# Protein GOLM2 (Golm2) in Rattus norvegicus

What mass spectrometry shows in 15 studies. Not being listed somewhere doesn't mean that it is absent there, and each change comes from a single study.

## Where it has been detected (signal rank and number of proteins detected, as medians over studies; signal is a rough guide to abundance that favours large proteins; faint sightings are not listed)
* cortical neurons — #1400 of 4700 (1 study)
* neurointermediate lobe of pituitary — #1900 of 7000 (1 study)
* INS-1E cells — #2900 of 10000 (1 study)
* bone marrow mesenchymal stromal cells — #2600 of 7300 (1 study)
* spinal cord — #2700 of 7100 (1 study)
* RCS cells — #2100 of 3400 (1 study)
* astrocytes — #2500 of 3700 (1 study)
* testis — #3300 of 5600 (1 study)
* hippocampus — #4100 of 8000 (3 studies, 3000 to 4700)
* frontal cortex — #3800 of 6700 (1 study)
* cultured neuronal cells — #3800 of 6300 (1 study)

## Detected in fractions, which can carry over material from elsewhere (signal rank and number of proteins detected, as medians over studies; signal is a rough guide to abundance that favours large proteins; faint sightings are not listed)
* INS-1E cells, membranes — #1700 of 9300 (1 study)

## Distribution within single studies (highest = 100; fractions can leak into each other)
* fractions of INS-1E cells: membranes 100, whole 51, nucleus 32, cytoplasm 3

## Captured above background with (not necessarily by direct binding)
* UV crosslinking vs no UV, after pacSph labelling [streptavidin pull-downs of pacSph-labelled sphingolipid-protein complexes from Sgpl1-knockout rat Ins1E cells]: 14x (n=4, technical repeats)

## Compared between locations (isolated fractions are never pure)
* cytoplasm vs total lysate [Rattus norvegicus INS-1E cells]: 23x lower (n=3)
* membrane fraction vs total lysate [Rattus norvegicus INS-1E cells]: 1.5x higher (n=3)
* nucleus vs total lysate [Rattus norvegicus INS-1E cells]: 1.7x lower (n=3)

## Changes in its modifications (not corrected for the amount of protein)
* S365 and/or S373 phosphorylation (D3ZW58): hyperosmotic stress vs untreated [differentiated rat L6 myotubes]: 1.8x lower (n=3)